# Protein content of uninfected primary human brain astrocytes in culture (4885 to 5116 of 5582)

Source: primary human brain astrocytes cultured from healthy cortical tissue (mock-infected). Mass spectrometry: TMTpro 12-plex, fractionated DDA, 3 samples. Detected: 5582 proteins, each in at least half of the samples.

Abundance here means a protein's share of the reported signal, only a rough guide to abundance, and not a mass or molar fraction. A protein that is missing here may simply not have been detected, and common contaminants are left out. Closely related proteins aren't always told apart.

| gene name | protein | abundance (ppm) |
| --- | --- | --- |
| ATPAF2 | ATP synthase mitochondrial F1 complex assembly factor 2 | 5.5 |
| C1QTNF1 | Complement C1q tumor necrosis factor-related protein 1 | 5.5 |
| VWA5A | von Willebrand factor A domain-containing protein 5A | 5.5 |
| RBMX2 | RNA-binding motif protein, X-linked 2 | 5.5 |
| CASP7 | Caspase-7 | 5.5 |
| ADGRL2 | Adhesion G protein-coupled receptor L2 | 5.5 |
| GLDC | Glycine dehydrogenase (decarboxylating), mitochondrial | 5.5 |
| GRK6 | G protein-coupled receptor kinase 6 | 5.5 |
| GORAB | RAB6-interacting golgin | 5.5 |
| RIC1 | Guanine nucleotide exchange factor subunit RIC1 | 5.5 |
| ZFP91 | E3 ubiquitin-protein ligase ZFP91 | 5.5 |
| POLDIP3 | Polymerase delta-interacting protein 3 | 5.5 |
| STRBP | Spermatid perinuclear RNA-binding protein | 5.5 |
| CHL1 | Neural cell adhesion molecule L1-like protein | 5.5 |
| RAP1B | Ras-related protein Rap-1b | 5.5 |
| CDK12 | Cyclin-dependent kinase 12 | 5.5 |
| TEFM | Transcription elongation factor, mitochondrial | 5.5 |
| MAPK4 | Mitogen-activated protein kinase 4 | 5.5 |
| ZNF800 | Zinc finger protein 800 | 5.5 |
| PEX2 | Peroxisome biogenesis factor 2 | 5.5 |
| OSMR | Oncostatin-M-specific receptor subunit beta | 5.5 |
| SLC4A2 | Anion exchange protein 2 | 5.5 |
| ETFRF1 | Electron transfer flavoprotein regulatory factor 1 | 5.5 |
| PIN4 | Peptidyl-prolyl cis-trans isomerase NIMA-interacting 4 | 5.4 |
| SLC66A2 | Solute carrier family 66 member 2 | 5.4 |
| NMES1 | Normal mucosa of esophagus-specific gene 1 protein | 5.4 |
| ZNF512B | Zinc finger protein 512B | 5.4 |
| CAMK1 | Calcium/calmodulin-dependent protein kinase type 1 | 5.4 |
| FCHO2 | F-BAR domain only protein 2 | 5.4 |
| MARK2 | Serine/threonine-protein kinase MARK2 | 5.4 |
| FBXO7 | F-box only protein 7 | 5.4 |
| PDK1 | [Pyruvate dehydrogenase (acetyl-transferring)] kinase isozyme 1, mitochondrial | 5.4 |
| GPR180 | Integral membrane protein GPR180 | 5.4 |
| HUS1 | Checkpoint protein HUS1 | 5.4 |
| PDLIM3 | PDZ and LIM domain protein 3 | 5.4 |
| RTF2 | Replication termination factor 2 | 5.4 |
| HSP90AA5P | Putative heat shock protein HSP 90-alpha A5 | 5.4 |
| PEX6 | Peroxisomal ATPase PEX6 | 5.4 |
| CHUK | Inhibitor of nuclear factor kappa-B kinase subunit alpha | 5.3 |
| RACGAP1 | Rac GTPase-activating protein 1 | 5.3 |
| TAOK3 | Serine/threonine-protein kinase TAO3 | 5.3 |
| LMBR1 | Limb region 1 protein homolog | 5.3 |
| MST1R | Macrophage-stimulating protein receptor | 5.3 |
| C1QTNF3 | Complement C1q tumor necrosis factor-related protein 3 | 5.3 |
| ZBTB8OS | Protein archease | 5.3 |
| ATP7B | Copper-transporting ATPase 2 | 5.3 |
| PFDN5 | Prefoldin subunit 5 | 5.3 |
| GPSM1 | G-protein-signaling modulator 1 | 5.3 |
| SLC5A6 | Sodium-dependent multivitamin transporter | 5.3 |
| MTA3 | Metastasis-associated protein MTA3 | 5.3 |
| RUNX1 | Runt-related transcription factor 1 | 5.3 |
| STAT5B | Signal transducer and activator of transcription 5B | 5.3 |
| EHBP1L1 | EH domain-binding protein 1-like protein 1 | 5.3 |
| PUM2 | Pumilio homolog 2 | 5.2 |
| TBC1D17 | TBC1 domain family member 17 | 5.2 |
| HSPBP1 | Hsp70-binding protein 1 | 5.2 |
| NCKAP5L | Nck-associated protein 5-like | 5.2 |
| ELP3 | Elongator complex protein 3 | 5.2 |
| CHRAC1 | Chromatin accessibility complex protein 1 | 5.2 |
| SELENOK | Selenoprotein K | 5.2 |
| TSC1 | Hamartin | 5.2 |
| CTNNA2 | Catenin alpha-2 | 5.2 |
| PINX1 | PIN2/TERF1-interacting telomerase inhibitor 1 | 5.2 |
| RSL24D1 | Probable ribosome biogenesis protein RLP24 | 5.2 |
| CHD8 | Chromodomain-helicase-DNA-binding protein 8 | 5.2 |
| ZNF462 | Zinc finger protein 462 | 5.2 |
| CASC3 | Protein CASC3 | 5.2 |
| SLC41A3 | Solute carrier family 41 member 3 | 5.2 |
| MINK1 | Misshapen-like kinase 1 | 5.1 |
| UBR7 | Putative E3 ubiquitin-protein ligase UBR7 | 5.1 |
| CHMP7 | Charged multivesicular body protein 7 | 5.1 |
| TMEM168 | Transmembrane protein 168 | 5.1 |
| CPE | Carboxypeptidase E | 5.1 |
| MAP3K7 | Mitogen-activated protein kinase kinase kinase 7 | 5.1 |
| COPS7B | COP9 signalosome complex subunit 7b | 5.1 |
| BUD23 | 18S rRNA (guanine-N(7))-methyltransferase | 5.1 |
| RCE1 | CAAX prenyl protease 2 | 5.1 |
| FRMD6 | FERM domain-containing protein 6 | 5.1 |
| MPI | Mannose-6-phosphate isomerase | 5.1 |
| OSBPL10 | Oxysterol-binding protein-related protein 10 | 5.1 |
| PRKRIP1 | PRKR-interacting protein 1 | 5.1 |
| MIOS | GATOR2 complex protein MIOS | 5.1 |
| MXRA7 | Matrix-remodeling-associated protein 7 | 5.1 |
| DTNBP1 | Dysbindin | 5.1 |
| CTDP1 | RNA polymerase II subunit A C-terminal domain phosphatase | 5.1 |
| VPS13D | Intermembrane lipid transfer protein VPS13D | 5.1 |
| TMEM161B | Transmembrane protein 161B | 5.1 |
| MORC3 | MORC family CW-type zinc finger protein 3 | 5.1 |
| MGST1 | Microsomal glutathione S-transferase 1 | 5 |
| FARS2 | Phenylalanine--tRNA ligase, mitochondrial | 5 |
| ATRAID | All-trans retinoic acid-induced differentiation factor | 5 |
| TRIM5 | Tripartite motif-containing protein 5 | 5 |
| ARHGAP21 | Rho GTPase-activating protein 21 | 5 |
| GATB | Glutamyl-tRNA(Gln) amidotransferase subunit B, mitochondrial | 5 |
| MME | Neprilysin | 5 |
| SNX33 | Sorting nexin-33 | 5 |
| KCNMA1 | Calcium-activated potassium channel subunit alpha-1 | 5 |
| FAM8A1 | Protein FAM8A1 | 5 |
| CETN3 | Centrin-3 | 5 |
| DGCR8 | Microprocessor complex subunit DGCR8 | 5 |
| GFUS | GDP-L-fucose synthase | 5 |
| BCR | Breakpoint cluster region protein | 5 |
| PEX13 | Peroxisomal membrane protein PEX13 | 5 |
| DPYS | Dihydropyrimidinase | 5 |
| DDX31 | ATP-dependent DNA helicase DDX31 | 5 |
| MAOB | Amine oxidase [flavin-containing] B | 5 |
| EIF2D | Eukaryotic translation initiation factor 2D | 4.9 |
| HAX1 | HCLS1-associated protein X-1 | 4.9 |
| NOTCH1 | Neurogenic locus notch homolog protein 1 | 4.9 |
| SLC22A23 | Solute carrier family 22 member 23 | 4.9 |
| MGLL | Monoglyceride lipase | 4.9 |
| BRPF1 | Peregrin | 4.9 |
| SLC38A5 | Sodium-coupled neutral amino acid transporter 5 | 4.9 |
| GHDC | GH3 domain-containing protein | 4.9 |
| AFG1L | AFG1-like ATPase | 4.9 |
| GEMIN4 | Gem-associated protein 4 | 4.9 |
| NME6 | Nucleoside diphosphate kinase 6 | 4.9 |
| MVD | Diphosphomevalonate decarboxylase | 4.9 |
| COMMD4 | COMM domain-containing protein 4 | 4.9 |
| CBL | E3 ubiquitin-protein ligase CBL | 4.9 |
| BRD1 | Bromodomain-containing protein 1 | 4.9 |
| STXBP5 | Syntaxin-binding protein 5 | 4.9 |
| FOLH1 | Glutamate carboxypeptidase 2 | 4.9 |
| BRAP | BRCA1-associated protein | 4.8 |
| TBC1D2B | TBC1 domain family member 2B | 4.8 |
| TAGLN3 | Transgelin-3 | 4.8 |
| LSM14B | Protein LSM14 homolog B | 4.8 |
| CDH6 | Cadherin-6 | 4.8 |
| BIN3 | Bridging integrator 3 | 4.8 |
| MYO15A | Unconventional myosin-XV | 4.8 |
| TMEM115 | Transmembrane protein 115 | 4.8 |
| SIRT2 | NAD-dependent protein deacetylase sirtuin-2 | 4.8 |
| C1GALT1C1 | C1GALT1-specific chaperone 1 | 4.8 |
| OVCA2 | Esterase OVCA2 | 4.8 |
| DDX51 | ATP-dependent RNA helicase DDX51 | 4.8 |
| TMEM9B | Transmembrane protein 9B | 4.8 |
| ANKRD1 | Ankyrin repeat domain-containing protein 1 | 4.7 |
| SNX14 | Sorting nexin-14 | 4.7 |
| MAP2K7 | Dual specificity mitogen-activated protein kinase kinase 7 | 4.7 |
| NUDCD2 | NudC domain-containing protein 2 | 4.7 |
| UEVLD | Ubiquitin-conjugating enzyme E2 variant 3 | 4.7 |
| ANKRD46 | Ankyrin repeat domain-containing protein 46 | 4.7 |
| TNFRSF10C | Tumor necrosis factor receptor superfamily member 10C | 4.7 |
| SLC8A1 | Sodium/calcium exchanger 1 | 4.7 |
| ABLIM3 | Actin-binding LIM protein 3 | 4.7 |
| MAFG | Transcription factor MafG | 4.7 |
| USP19 | Ubiquitin carboxyl-terminal hydrolase 19 | 4.7 |
| CALCOCO1 | Calcium-binding and coiled-coil domain-containing protein 1 | 4.7 |
| CENPB | Major centromere autoantigen B | 4.7 |
| DUSP12 | Dual specificity protein phosphatase 12 | 4.7 |
| PTRH1 | Peptidyl-tRNA hydrolase | 4.7 |
| FRMD4A | FERM domain-containing protein 4A | 4.6 |
| NELFA | Negative elongation factor A | 4.6 |
| DLG3 | Disks large homolog 3 | 4.6 |
| MON1B | Vacuolar fusion protein MON1 homolog B | 4.6 |
| OBSL1 | Obscurin-like protein 1 | 4.6 |
| SMC4 | Structural maintenance of chromosomes protein 4 | 4.6 |
| FAM120B | Constitutive coactivator of peroxisome proliferator-activated receptor gamma | 4.6 |
| KATNB1 | Katanin p80 WD40 repeat-containing subunit B1 | 4.6 |
| FZD2 | Frizzled-2 | 4.6 |
| MLF2 | Myeloid leukemia factor 2 | 4.6 |
| C5orf24 | UPF0461 protein C5orf24 | 4.6 |
| PDF | Peptide deformylase, mitochondrial | 4.5 |
| PPP2R5A | Serine/threonine-protein phosphatase 2A 56 kDa regulatory subunit alpha isoform | 4.5 |
| PPCS | Phosphopantothenate--cysteine ligase | 4.5 |
| TCTN3 | Tectonic-3 | 4.5 |
| PRKAR2B | cAMP-dependent protein kinase type II-beta regulatory subunit | 4.5 |
| TMEM9 | Proton-transporting V-type ATPase complex assembly regulator TMEM9 | 4.5 |
| RABL6 | Rab-like protein 6 | 4.5 |
| METTL26 | Methyltransferase-like 26 | 4.5 |
| HEPH | Hephaestin | 4.5 |
| EGLN1 | Egl nine homolog 1 | 4.5 |
| PPP2CA | Serine/threonine-protein phosphatase 2A catalytic subunit alpha isoform | 4.4 |
| CHD3 | Chromodomain-helicase-DNA-binding protein 3 | 4.4 |
| CEP170B | Centrosomal protein of 170 kDa protein B | 4.4 |
| GTF3C3 | General transcription factor 3C polypeptide 3 | 4.4 |
| PLCD3 | 1-phosphatidylinositol 4,5-bisphosphate phosphodiesterase delta-3 | 4.4 |
| DNAJC21 | DnaJ homolog subfamily C member 21 | 4.4 |
| TDRD7 | Tudor domain-containing protein 7 | 4.4 |
| NOM1 | Nucleolar MIF4G domain-containing protein 1 | 4.4 |
| TRAF5 | TNF receptor-associated factor 5 | 4.4 |
| OSGEPL1 | tRNA N6-adenosine threonylcarbamoyltransferase, mitochondrial | 4.4 |
| GGT5 | Glutathione hydrolase 5 proenzyme | 4.4 |
| ARHGAP10 | Rho GTPase-activating protein 10 | 4.4 |
| NMRAL1 | NmrA-like family domain-containing protein 1 | 4.4 |
| SLC27A3 | Long-chain fatty acid transport protein 3 | 4.4 |
| GSDMD | Gasdermin-D | 4.4 |
| A2ML1 | Alpha-2-macroglobulin-like protein 1 | 4.3 |
| INTS9 | Integrator complex subunit 9 | 4.3 |
| AVL9 | Late secretory pathway protein AVL9 homolog | 4.3 |
| RHBDF1 | Inactive rhomboid protein 1 | 4.3 |
| PDE4DIP | Myomegalin | 4.3 |
| ZNF609 | Zinc finger protein 609 | 4.3 |
| SYNE3 | Nesprin-3 | 4.3 |
| TBC1D8B | TBC1 domain family member 8B | 4.3 |
| NKIRAS2 | NF-kappa-B inhibitor-interacting Ras-like protein 2 | 4.3 |
| ENPP5 | Ectonucleotide pyrophosphatase/phosphodiesterase family member 5 | 4.3 |
| CUTA | Protein CutA | 4.3 |
| PSME3IP1 | PSME3-interacting protein | 4.3 |
| FN3K | Fructosamine-3-kinase | 4.3 |
| HPS5 | BLOC-2 complex member HPS5 | 4.2 |
| NEDD4 | E3 ubiquitin-protein ligase NEDD4 | 4.2 |
| GGT1 | Glutathione hydrolase 1 proenzyme | 4.2 |
| MVK | Mevalonate kinase | 4.2 |
| PPP3CC | Serine/threonine-protein phosphatase 2B catalytic subunit gamma isoform | 4.2 |
| SNX24 | Sorting nexin-24 | 4.2 |
| CNOT7 | CCR4-NOT transcription complex subunit 7 | 4.2 |
| PBK | Lymphokine-activated killer T-cell-originated protein kinase | 4.2 |
| CHLSN | Protein cholesin | 4.2 |
| BRD8 | Bromodomain-containing protein 8 | 4.2 |
| MANEA | Glycoprotein endo-alpha-1,2-mannosidase | 4.2 |
| VAMP2 | Vesicle-associated membrane protein 2 | 4.2 |
| CSGALNACT2 | Chondroitin sulfate N-acetylgalactosaminyltransferase 2 | 4.2 |
| WDTC1 | WD and tetratricopeptide repeats protein 1 | 4.2 |
| MYO9A | Unconventional myosin-IXa | 4.1 |
| C2CD2L | Phospholipid transfer protein C2CD2L | 4.1 |
| MED4 | Mediator of RNA polymerase II transcription subunit 4 | 4.1 |
| HMGXB4 | HMG domain-containing protein 4 | 4.1 |
| GPR176 | G-protein coupled receptor 176 | 4.1 |
| IFIH1 | Interferon-induced helicase C domain-containing protein 1 | 4.1 |
| ZSWIM8 | Zinc finger SWIM domain-containing protein 8 | 4 |
| EIF1 | Eukaryotic translation initiation factor 1 | 4 |
| EXT1 | Exostosin-1 | 4 |
| FASTKD1 | FAST kinase domain-containing protein 1, mitochondrial | 4 |
| PPP4R3B | Serine/threonine-protein phosphatase 4 regulatory subunit 3B | 4 |
| FN3KRP | Ketosamine-3-kinase | 4 |
| NMT2 | Glycylpeptide N-tetradecanoyltransferase 2 | 4 |
| NAALADL2 | Inactive N-acetylated-alpha-linked acidic dipeptidase-like protein 2 | 4 |
| ANK2 | Ankyrin-2 | 4 |
| NHSL3 | NHS-like protein 3 | 4 |
| DDR2 | Discoidin domain-containing receptor 2 | 4 |
| TPCN1 | Two pore channel protein 1 | 4 |